CDC27 (Anaphase-promoting complex subunit CDC27) in Saccharomyces cerevisiae [P38042]

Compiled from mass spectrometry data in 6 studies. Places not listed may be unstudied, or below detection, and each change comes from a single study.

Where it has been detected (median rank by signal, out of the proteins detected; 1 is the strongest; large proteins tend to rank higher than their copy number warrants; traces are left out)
• cultured cells; no. 2700 of 4400 (3 studies, 2100 to 3000)

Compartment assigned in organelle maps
• nucleus; yeast cells

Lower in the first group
• tunicamycin (4 h) vs untreated, in wild-type Saccharomyces cerevisiae cells grown in SCD medium: 1.7x (n=4)

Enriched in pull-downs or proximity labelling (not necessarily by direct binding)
• Hsp78-GFP pull-down vs control pull-down, in anti-GFP pull-downs from Saccharomyces cerevisiae cells grown in galactose medium: quantified only in WT Hsp78-GFP (n=4)

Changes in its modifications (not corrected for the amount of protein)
• S285 phosphorylation (P38042): nitrogen starvation vs exponential growth, wild type, in Saccharomyces cerevisiae wild-type cells grown in synthetic dextrose complete medium: 2.3x lower (n=6)
• S293 phosphorylation (P38042): nitrogen starvation vs exponential growth, wild type, in Saccharomyces cerevisiae wild-type cells grown in synthetic dextrose complete medium: 2.2x lower (n=6)
• T304 phosphorylation (P38042): nitrogen starvation vs exponential growth, wild type, in Saccharomyces cerevisiae wild-type cells grown in synthetic dextrose complete medium: 1.6x lower (n=6)